## Proteins in size-exclusion fraction B of Naja ashei venom

Pooled venom from two adult Naja ashei, an East African spitting cobra, was separated by size on a Sephadex G-75 column. Tubes from the same peak with matching gel patterns were combined into fractions and analysed by shotgun mass spectrometry. Fraction B elutes just after the first, largest-protein fraction. Because few Naja ashei sequences are in the databases, proteins were identified through homologous entries from other snakes.

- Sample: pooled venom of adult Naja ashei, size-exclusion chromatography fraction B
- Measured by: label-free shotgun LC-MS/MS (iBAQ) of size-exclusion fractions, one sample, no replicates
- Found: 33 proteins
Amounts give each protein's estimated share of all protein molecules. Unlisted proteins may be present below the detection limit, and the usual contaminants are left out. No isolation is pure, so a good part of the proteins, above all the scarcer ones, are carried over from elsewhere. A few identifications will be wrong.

A0A194AS47 (Metalloproteinase type III 2) from Micrurus tener: 48%; D6PXE8 (Zinc metalloproteinase-disintegrin-like atrase-B) from Naja ashei: 20%; Gpx3 (Glutathione peroxidase) from Ophiophagus hannah: 17%; Q10749 (Snake venom metalloproteinase-disintegrin-like mocarhagin) from Naja ashei: 4.1%; A0A346CM02 (Metalloproteinase 7) from Ahaetulla prasina: 1.4%; A0A2D4LDN5 (Immunoglobulin subtype domain-containing protein) from Micrurus spixii: 0.53%; P25517 (Cytotoxin 5) from Naja ashei: 0.33%; D5LMJ3 (Zinc metalloproteinase-disintegrin-like atrase-A) from Naja ashei: 0.25%; Q1EL74 (Transferrin) from Boaedon fuliginosus: 0.17%; A0A2I4HXH5 (Snake venom 5'-nucleotidase) from Naja ashei: 0.15%; A0A2D0TC04 (Venom phosphodiesterase) from Naja ashei: 0.11%; P0DSN1 (Naniproin) from Naja ashei: 0.1%; U5KJM6 (Cathelicidin-related peptide Pt_CRAMP2) from Bungarus fasciatus: 0.1%; Q91132 (Cobra venom factor) from Naja ashei: 0.089%; L345_13940 (Ig-like domain-containing protein) from Ophiophagus hannah: 0.069%; Aga (Uncharacterized protein) from Ophiophagus hannah: 0.063%; RNASET2 (Ribonuclease T2) from Ophiophagus hannah: 0.063%; V8NQJ4 (Cathepsin Z-like protein) from Ophiophagus hannah: 0.06%; L345_09162 (Anaphylatoxin-like domain-containing protein) from Ophiophagus hannah: 0.051%; DNASE2 (Deoxyribonuclease-2-alpha) from Ophiophagus hannah: 0.05%; A0A2D4LER7 (Ig-like domain-containing protein) from Micrurus spixii: 0.04%; C3 (Complement C3) from Naja ashei: 0.023%.
A0A0B8RY19 (Glia-derived nexin-like protein) from Philothamnus irregularis: 0.019%; QSOX1 (Sulfhydryl oxidase) from Ophiophagus hannah: 0.015%; Q5MCS0 (Serine protease harobin) from Hydrophis hardwickii: 0.013%; R4G2D3 (SVMP-Aca-4) from Acanthophis wellsi: 0.012%; I2C090 (Ophiophagus venom factor) from Ophiophagus hannah: 0.012%; U3FYP9 (Ecto-5-nucleotidase 1c) from Micrurus fulvius: 0.0092%; V8N7H9 (Papilin) from Ophiophagus hannah: 0.0059%; L345_15915 (Ig-like domain-containing protein) from Ophiophagus hannah: 0.0042%; Q91134 (Cobra serum albumin) from Naja ashei: 0.003%; J3S4K6 (Legumain) from Crotalus adamanteus: 0.0023%; E3P6P4 (Cystatin) from Naja ashei: 0.00071%.

Snake venom metalloproteinases, including a type III metalloproteinase and atrase-B, dominate this fraction. Glutathione peroxidase, an enzyme reported in several snake venoms, is also prominent. Some names, such as pregnancy-specific glycoprotein, are inherited from homologous database entries and should not be read literally.